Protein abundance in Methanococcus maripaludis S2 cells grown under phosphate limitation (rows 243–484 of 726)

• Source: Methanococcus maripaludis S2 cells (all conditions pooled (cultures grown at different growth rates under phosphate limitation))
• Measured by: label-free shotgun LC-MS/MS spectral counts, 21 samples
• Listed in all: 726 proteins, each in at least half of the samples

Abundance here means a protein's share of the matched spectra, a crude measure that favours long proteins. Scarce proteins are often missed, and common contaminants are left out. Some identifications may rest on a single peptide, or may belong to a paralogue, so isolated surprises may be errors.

• MMP0108 (ABC-type Iron(III)-binding periplasmic protein): 0.11%
• MMP1493 (S-layer protein outer domain-containing protein): 0.11%
• MMP1615 (MIP18 family-like domain-containing protein): 0.11%
• MMP0407 (Conserved hypothetical archaeal protein with 2 CBS domains): 0.11%
• metG (Methionine--tRNA ligase): 0.11%
• hmgA (3-hydroxy-3-methylglutaryl coenzyme A reductase): 0.11%
• MMP0901 (ATP/GTP-binding site motif A (P-loop):Small GTP-binding protein domain): 0.11%, found in 20 of 21
• eif2b (Translation initiation factor 2 subunit beta): 0.11%
• MMP1643 (Cell division protein SepF): 0.11%
• MMP1720 (Conserved hypothetical archaeal protein): 0.11%
• ehaS (Uncharacterized protein): 0.11%
• MMP1033 (HEAT repeat protein): 0.11%
• MMP1550 (NADP oxidoreductase, coenzyme F420-dependent): 0.11%
• rpl24 (Large ribosomal subunit protein uL24): 0.11%
• rpoF (DNA-directed RNA polymerase subunit F): 0.11%
• purO (IMP cyclohydrolase): 0.11%, found in 20 of 21
• mtrC (Tetrahydromethanopterin S-methyltransferase subunit C): 0.1%
• fttA (Transcription termination factor FttA): 0.1%
• MMP0215 (ArnR1-like winged helix-turn-helix domain-containing protein): 0.1%, found in 18 of 21
• rpl18a (Large ribosomal subunit protein eL20): 0.1%
• hmdII (H(2)-forming methylenetetrahydromethanopterin dehydrogenase related protein): 0.1%
• MMP1099 (Phosphate-specific transport system accessory protein PhoU): 0.1%, found in 11 of 21
• mtbC (Coenzyme B12-binding:Cobalamin-dependent methionine synthase, B12-binding): 0.1%, found in 19 of 21
• rpl22 (Large ribosomal subunit protein uL22): 0.1%
• MMP0306 (Oxidoreductase family member subunit alpha): 0.1%, found in 17 of 21
• rpl14 (Large ribosomal subunit protein uL14): 0.1%
• rps6e (Small ribosomal subunit protein eS6): 0.099%
• rps9 (Small ribosomal subunit protein uS9): 0.099%
• rpl13 (Large ribosomal subunit protein uL13): 0.098%
• mcrD (Methyl-coenzyme M reductase I, protein D): 0.098%
• tpiA (Triosephosphate isomerase): 0.097%
• pyrG (CTP synthase): 0.097%, found in 20 of 21
• MMP1137 (Lrp-Like Transcriptional regulatory proteins, AsnC family): 0.096%
• MMP1509 (UPF0212 protein MMP1509): 0.096%
• rtcB (tRNA-splicing ligase RtcB): 0.096%
• MMP0736 (Conserved hypothetical archaeal protein): 0.095%
• cheW (Chemotaxis protein CheW): 0.095%
• ribB (3,4-dihydroxy-2-butanone 4-phosphate synthase): 0.095%
• rpl15e (Large ribosomal subunit protein eL15): 0.094%, found in 20 of 21
• mdh (Malate dehydrogenase): 0.094%, found in 19 of 21
• MMP0836 (2-hydroxyglutaryl-CoA dehydratase (Component D) related protein): 0.094%
• MMP1427 (UPF0210 protein MMP1427): 0.093%
• porE (Conserved archaeal protein, pyruvate oxidoreductase-associated): 0.093%, found in 20 of 21
• MMP0025 (Heavy metal-binding domain-containing protein): 0.093%
• MMP0559 (DJ-1/PfpI domain-containing protein): 0.092%
• MMP1148 (Small nuclear ribonucleoprotein (Sm protein)): 0.092%
• lysC (Aspartokinase): 0.092%
• MMP0636 (Uncharacterized protein): 0.092%
• aksA (2-oxosuberate synthase, first step): 0.092%
• gatB (Aspartyl/glutamyl-tRNA(Asn/Gln) amidotransferase subunit B): 0.091%, found in 20 of 21
• MMP0345 (PBP domain-containing protein): 0.091%, found in 19 of 21
• rps28e (Small ribosomal subunit protein eS28): 0.091%
• porF (Ferredoxin): 0.091%
• MMP0091 (Conserved hypothetical archaeal protein): 0.09%
• MMP0489 (Uncharacterized protein): 0.09%
• top6A (Type 2 DNA topoisomerase 6 subunit A): 0.089%, found in 20 of 21
• gatE (Glutamyl-tRNA(Gln) amidotransferase subunit E): 0.089%, found in 19 of 21
• glyS (Glycine--tRNA ligase): 0.089%
• MMP0608 (2-hydroxyglutaryl-CoA dehydratase (Component A) related protein): 0.088%, found in 20 of 21
• MMP0829 (Coenzyme B12-binding:Cobalamin-dependent methionine synthase, B12-binding): 0.088%, found in 19 of 21
• MMP1252 (CBS domain): 0.088%
• mtrE (Tetrahydromethanopterin S-methyltransferase subunit E): 0.087%
• MMP1635 (Thioredoxin:Glutaredoxin:Thioredoxins/glutaredoxi n): 0.087%
• atpF (A-type ATP synthase subunit F): 0.086%
• MMP0657 (UPF0237 protein MMP0657): 0.086%
• idsA (Bifunctional short chain isoprenyl diphosphate synthase): 0.086%
• rps15 (Small ribosomal subunit protein uS15): 0.086%
• pfdB (Prefoldin subunit beta): 0.086%
• rpl14e (Large ribosomal subunit protein eL14): 0.085%
• ilvE (Branched-chain-amino-acid aminotransferase): 0.085%, found in 19 of 21
• mtrG (Tetrahydromethanopterin S-methyltransferase subunit G): 0.085%
• leuD (3-isopropylmalate dehydratase small subunit): 0.083%
• rps17e (Small ribosomal subunit protein eS17): 0.082%
• MMP1359 (CBS domain-containing protein): 0.081%
• MMP0550 (Similar to ABC-type amino acid transport system, periplasmic component): 0.081%, found in 18 of 21
• rpl32e (Large ribosomal subunit protein eL32): 0.081%
• ppaC (Inorganic pyrophosphatase, manganese-dependent): 0.081%, found in 20 of 21
• MMP1611 (Proteasome assembly chaperone family protein): 0.08%
• gatA (Glutamyl-tRNA(Gln) amidotransferase subunit A): 0.08%
• MMP0929 (Methyl-accepting chemotaxis protein (MCP)): 0.08%, found in 18 of 21
• pycA (Pyruvate carboxylase subunit A): 0.078%, found in 20 of 21
• thiC (Phosphomethylpyrimidine synthase): 0.078%, found in 20 of 21
• MMP0141 (Conserved archaeal protein): 0.078%, found in 20 of 21
• rpl23 (Large ribosomal subunit protein uL23): 0.076%
• mfnB ((5-formylfuran-3-yl)methyl phosphate synthase): 0.076%
• MMP0916 (PRC-barrel domain-containing protein): 0.076%
• rpl37ae (Large ribosomal subunit protein eL43): 0.075%
• MMP1274 (Acetyl-CoA synthetase, AMP-forming-related): 0.075%, found in 19 of 21
• MMP0250 (Ribosome maturation protein SDO1): 0.075%, found in 20 of 21
• MMP0059 (Conserved hypothetical archaeal protein): 0.074%
• MMP1586 (Conserved hypothetical archaeal protein): 0.074%
• MMP0628 (Probable Molybdenum-pterin binding protein): 0.074%, found in 18 of 21
• MMP1070 (Conserved hypothetical archaeal protein): 0.074%
• MMP0278 (CBS domain-containing protein): 0.074%
• hsp20 (Heat shock protein Hsp20): 0.073%, found in 18 of 21
• lysS (Lysine--tRNA ligase): 0.072%, found in 19 of 21
• cobA (Uroporphyrin-III C-methyltransferase): 0.072%
• MMP1303 (Sensory transduction histidine kinase): 0.071%, found in 18 of 21
• MMP0487 (Methyl-accepting chemotaxis protein): 0.071%, found in 13 of 21
• argF (Ornithine carbamoyltransferase): 0.07%
• mptA (GTP cyclohydrolase MptA): 0.07%
• MMP0308 (Conserved hypothetical archaeal protein): 0.07%
• nadE (NH(3)-dependent NAD(+) synthetase): 0.07%
• MMP1190 (Peptidyl-prolyl cis-trans isomerase): 0.069%, found in 17 of 21
• atpH (A1A0 ATPase, subunit H): 0.069%
• MMP1176 (Putative iron transport system substrate-binding protein, N-term half): 0.068%, found in 19 of 21
• thi4 (Thiamine thiazole synthase): 0.067%, found in 19 of 21
• rpl34e (Large ribosomal subunit protein eL34): 0.067%
• gltX (Glutamate--tRNA ligase): 0.067%, found in 19 of 21
• ehaP (Polyferredoxin): 0.067%
• MMP0388 (Digeranylgeranylglycerophospholipid reductase): 0.067%
• MMP0618 (Uncharacterized protein MMP0618): 0.067%
• MMP0420 (CBS domain Related protein): 0.067%
• MMP0309 (Intracellular sulfur reduction related protein): 0.067%, found in 20 of 21
• spt5 (Transcription elongation factor Spt5): 0.066%, found in 20 of 21
• flaB1 (Flagellin): 0.065%, found in 20 of 21
• MMP1158 (MTH865-like family protein): 0.065%, found in 20 of 21
• eif1a (Translation initiation factor 1A): 0.065%
• top6B (Type 2 DNA topoisomerase 6 subunit B): 0.065%, found in 19 of 21
• MMP1332 (NAD binding site:FAD-dependent pyridine nucleotide-disulphide oxidoreductase): 0.065%, found in 18 of 21
• MMP1161 (Conserved hypothetical Archael protein): 0.064%, found in 20 of 21
• ehbK (Polyferredoxin): 0.064%
• hisD (Histidinol dehydrogenase): 0.063%, found in 20 of 21
• rps27ae (Small ribosomal subunit protein eS31): 0.063%
• ehaR (4Fe-4S ferredoxin-type domain-containing protein): 0.063%
• hisE (Phosphoribosyl-ATP pyrophosphatase): 0.063%
• MMP0765 (Uncharacterized protein): 0.063%, found in 18 of 21
• ef1b (Elongation factor 1-beta): 0.063%
• MMP0723 (Quercetin dioxygenase-like cupin family protein): 0.063%, found in 17 of 21
• korA (2-oxoglutarate oxidoreductase alpha subunit): 0.062%
• MMP0312 (Conserved hypothetical archaeal protein): 0.061%
• mptN (Tetrahydromethanopterin:alpha-L-glutamate ligase): 0.061%, found in 20 of 21
• rpo11 (DNA-directed RNA polymerase subunit Rpo11): 0.06%
• MMP0978 (RNA-binding protein): 0.06%, found in 20 of 21
• proV (CBS domain:ATP/GTP-binding site motif A (P-loop):ABC transporter:AAA ATPase): 0.06%, found in 20 of 21
• MMP0569 (S-layer protein (TIGR01564 family)): 0.06%, found in 20 of 21
• fwdB (Tungsten-containing formylmethanofuran dehydrogenase 2 subunit B): 0.06%, found in 17 of 21
• MMP1181 (Iron transport system binding protein): 0.059%, found in 18 of 21
• glnK1 (Nitrogen regulatory protein P-II): 0.059%
• flaB3 (Flagellin): 0.059%, found in 18 of 21
• MMP1240 (O-phospho-L-seryl-tRNA:Cys-tRNA synthase): 0.059%, found in 20 of 21
• MMP0874 (SAM (And some other nucleotide) binding motif): 0.059%, found in 12 of 21
• sepS (O-phosphoserine--tRNA(Cys) ligase): 0.058%, found in 19 of 21
• MMP0914 (Conserved hypothetical archaeal protein): 0.058%, found in 18 of 21
• MMP1358 (Ferredoxin): 0.058%
• ehbN (Energy conserving hydrogenase B large subunit): 0.058%
• MMP0593 (Site-determining protein): 0.058%
• MMP1113 (Transketoloase, C terminal half): 0.057%, found in 19 of 21
• secD (Protein-export membrane protein SecD): 0.057%
• MMP1030 (Conserved hypothetical archaeal protein): 0.057%, found in 20 of 21
• MMP0098 (Ferredoxin): 0.057%
• MMP0292 (Uncharacterized protein): 0.057%
• gatD (Glutamyl-tRNA(Gln) amidotransferase subunit D): 0.057%
• MMP1300 (Uncharacterized protein): 0.057%, found in 18 of 21
• topA (DNA topoisomerase 1): 0.057%
• leuS (Leucine--tRNA ligase): 0.056%, found in 20 of 21
• MMP0291 (Hydrogenase expression/formation protein related): 0.056%
• hisC (Histidinol-phosphate aminotransferase): 0.055%, found in 19 of 21
• rpoK (DNA-directed RNA polymerase, subunit K): 0.055%
• MMP1120 (ATP-binding protein, ATPase-like:Histidine kinase, HAMP region:Histidine kinase A, N-terminal:Bacterial sensor protein C-term): 0.055%, found in 19 of 21
• MMP1270 (Orotidine 5'-phosphate decarboxylase): 0.055%, found in 17 of 21
• carA (Carbamoyl phosphate synthase small chain): 0.055%, found in 20 of 21
• mtbA (Uroporphyrinogen decarboxylase (URO-D)): 0.055%, found in 20 of 21
• feoB (Ferrous iron transporter (GTP-binding)): 0.054%, found in 17 of 21
• ppiB (Peptidyl-prolyl cis-trans isomerase, cyclophilin type): 0.054%, found in 19 of 21
• MMP1704 (Conserved hypothetical archeal protein): 0.054%
• MMP1400 (Small zinc finger protein HVO-2753-like zinc-binding pocket domain-containing protein): 0.054%
• MMP1329 (Ferredoxin): 0.054%, found in 18 of 21
• MMP1259 (NAD(P)H: rubredoxin oxidoreductase (NPOR)): 0.053%, found in 19 of 21
• MMP0154 (UPF0288 protein MMP0154): 0.053%, found in 20 of 21
• secF (Protein-export membrane protein SecF): 0.053%, found in 20 of 21
• MMP1520 (ATP/GTP-binding site motif A (P-loop):HypB/UreG, nucleotide-binding:Hydrogenase accessory protein HypB): 0.052%, found in 19 of 21
• frcD (Coenzyme F420-reducing hydrogenase subunit delta): 0.052%, found in 16 of 21
• trxB (Thioredoxin reductase): 0.052%, found in 17 of 21
• rpl21e (Large ribosomal subunit protein eL21): 0.052%
• proS (Proline--tRNA ligase): 0.052%, found in 20 of 21
• MMP0023 (ClpP class serine protease): 0.052%, found in 20 of 21
• MMP1488 (Modulator of DNA gyrase): 0.051%, found in 19 of 21
• rpl30e (Large ribosomal subunit protein eL30): 0.051%
• purQ (Phosphoribosylformylglycinamidine synthase subunit PurQ): 0.051%, found in 18 of 21
• MMP0884 (Uncharacterized protein): 0.05%
• cofH2 (5-amino-6-(D-ribitylamino)uracil--L-tyrosine 4-hydroxyphenyl transferase 2): 0.05%
• argH (Argininosuccinate lyase): 0.05%, found in 17 of 21
• rpm (Transcription factor TFIIS:DNA-directed RNA polymerase, M/15 kDa subunit): 0.05%
• ftsY (Signal recognition particle receptor FtsY): 0.05%, found in 20 of 21
• MMP1569 (Conserved hypothetical archaeal protein): 0.049%, found in 19 of 21
• aroQ (Chorismate mutase): 0.049%
• cheY (Chemotaxis protein CheY): 0.049%, found in 18 of 21
• MMP1593 (TiaS-like TCKD domain-containing protein): 0.049%, found in 20 of 21
• vhuB (Polyferredoxin, associated with F420-non-reducing hydrogenase): 0.048%, found in 20 of 21
• prf1 (Peptide chain release factor subunit 1): 0.048%, found in 17 of 21
• MMP1091 (UTP--glucose-1-phosphate uridylyltransferase): 0.048%, found in 20 of 21
• MMP1721 (Conserved hypothetical archaeal protein): 0.048%
• MMP0808 (4Fe-4S ferredoxin-type domain-containing protein): 0.048%, found in 14 of 21
• glmS (Glutamine--fructose-6-phosphate aminotransferase [isomerizing]): 0.048%, found in 19 of 21
• hemL (Glutamate-1-semialdehyde 2,1-aminomutase): 0.047%, found in 18 of 21
• MMP1537 (Cytochrome c heme-binding site): 0.047%
• pheS (Phenylalanine--tRNA ligase alpha subunit): 0.047%, found in 20 of 21
• MMP0656 (Methanogenesis marker protein 17): 0.047%, found in 18 of 21
• MMP0816 (Bacterial seryl-tRNA synthetase related): 0.047%, found in 20 of 21
• argJ (Glutamate N-acetyltransferase): 0.047%, found in 15 of 21
• MMP0532 (Uncharacterized protein): 0.047%, found in 16 of 21
• uvrA (UvrABC system protein A): 0.047%, found in 16 of 21
• MMP0335 (Uncharacterized protein): 0.047%, found in 20 of 21
• MMP0546 (Protein MMP0546): 0.047%, found in 16 of 21
• MMP0440 (DNA-directed RNA polymerase subunit E): 0.047%
• speE (Polyamine aminopropyltransferase): 0.046%
• ehaF (Energy-converting hydrogenase A subunit F): 0.046%, found in 20 of 21
• MMP0235 (Uncharacterized protein): 0.046%, found in 20 of 21
• MMP0721 (Ferredoxin): 0.046%, found in 15 of 21
• MMP0285 (Phosphoesterase, RecJ-like:TrkA-N:Phosphoesterase, DHHA1): 0.045%, found in 20 of 21
• rbo (Desulfoferrodoxin, ferrous iron-binding site): 0.045%
• MMP0431 (Rhodopsin-like GPCR superfamily:Beta-lactamase-like): 0.045%, found in 16 of 21
• MMP1163 (CutA1 divalent ion tolerance protein Related Protein): 0.045%, found in 17 of 21
• MMP0177 (Conserved hypothetical archaeal protein): 0.045%, found in 19 of 21
• trpB (Tryptophan synthase beta chain): 0.044%, found in 17 of 21
• MMP0327 (AMP phosphorylase): 0.044%, found in 20 of 21
• rpiA (Ribose-5-phosphate isomerase A): 0.044%, found in 20 of 21
• pheT (Phenylalanine--tRNA ligase beta subunit): 0.044%, found in 18 of 21
• MMP1115 (Transketolase, N terminal half): 0.043%, found in 20 of 21
• eif6 (Translation initiation factor 6): 0.043%, found in 18 of 21
• MMP0155 (CRM domain-containing protein): 0.043%, found in 20 of 21
• MMP0157 (DNA-binding protein MMP0157): 0.043%
• bioB (Biotin synthetase): 0.043%, found in 17 of 21
• MMP0181 (DUF4352 domain-containing protein): 0.043%, found in 20 of 21
• smc1 (Chromosome partition protein Smc): 0.042%, found in 18 of 21
• korG (2-oxoglutarate oxidoreductase gamma subunit): 0.041%, found in 19 of 21
• MMP1714 (Roadblock/LAMTOR2 domain-containing protein): 0.041%, found in 15 of 21
• MMP0422 (Uncharacterized protein): 0.041%, found in 20 of 21
• porD (Pyruvate oxidoreductase (Synthase) subunit delta): 0.041%, found in 20 of 21
• MMP0591 (Conserved hypothetical archaeal protein): 0.041%
• purD (Phosphoribosylamine--glycine ligase): 0.04%, found in 19 of 21
• MMP1486 (Putative mechanosensitive ion channel): 0.04%, found in 15 of 21
• argB (Acetylglutamate kinase): 0.039%, found in 18 of 21
• MMP1381 (Beta-lactamase-like:ATP/GTP-binding site motif A (P-loop)): 0.039%
• MMP0666 (Na+/Pi-cotransporter related protein): 0.039%
• MMP0453 (Zinc metalloprotease): 0.039%
• MMP1630 (ATP/GTP-binding site motif A (P-loop):ABC transporter:AAA ATPase): 0.039%, found in 17 of 21
• hisF (Imidazole glycerol phosphate synthase subunit HisF): 0.039%, found in 18 of 21
• comC (L-sulfolactate dehydrogenase/(S)-hydroxyglutaric acid dehydrogenase): 0.039%, found in 16 of 21
• MMP0042 (Uncharacterized protein): 0.038%
• MMP0113 (Uncharacterized protein): 0.038%, found in 19 of 21